# UFD1 (Ubiquitin recognition factor in ER associated degradation 1), Sus scrofa

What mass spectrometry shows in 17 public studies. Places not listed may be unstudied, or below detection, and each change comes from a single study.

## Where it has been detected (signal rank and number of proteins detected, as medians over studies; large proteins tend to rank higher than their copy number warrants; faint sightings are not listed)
- fermented sausage (Sus scrofa with Lactococcus lactis): rank 290 of 1900 (1 study)
- skeletal muscle: rank 490 of 3000 (1 study)
- pituitary gland: rank 960 of 6400 (1 study)
- pancreatic ductal organoids: rank 1300 of 8300 (1 study)
- pancreas: rank 1200 of 6500 (2 studies, 1200 to 1300)
- liver: rank 1300 of 5600 (1 study)
- ileum: rank 1100 of 3300 (1 study)
- left ventricle: rank 1500 of 5000 (1 study)
- left atrium: rank 1700 of 5200 (1 study)
- right ventricle: rank 1600 of 5000 (1 study)
- right atrium: rank 1700 of 5200 (1 study)
- lung: rank 1600 of 4600 (1 study)
- heart: rank 1200 of 2400 (1 study)
- longissimus dorsi muscle: rank 2000 of 5100 (1 study)
- caudate nucleus: rank 2000 of 5100 (1 study)
- endometrium: rank 2100 of 5100 (1 study)
- duodenum: rank 1700 of 3500 (1 study)
- cerebral cortex: rank 2100 of 4600 (1 study)
- lung lower lobe: rank 1800 of 3200 (1 study)
- lung upper lobe: rank 1700 of 2900 (1 study)
- distal colon: rank 1800 of 3200 (1 study)
- airway leukocytes: rank 1600 of 2400 (1 study)
- stomach pylorus: rank 1900 of 3000 (1 study)
- anterior pituitary cells: rank 4100 of 6400 (1 study)

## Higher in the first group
- 6 months vs 0 months old, large-body Lijiang pigs, in longissimus dorsi muscle of large-body Lijiang pigs: 2.5x (n=3)
- 6 months vs 0 months old, small-body Lijiang pigs, in longissimus dorsi muscle of small-body Lijiang pigs: 3x (n=3)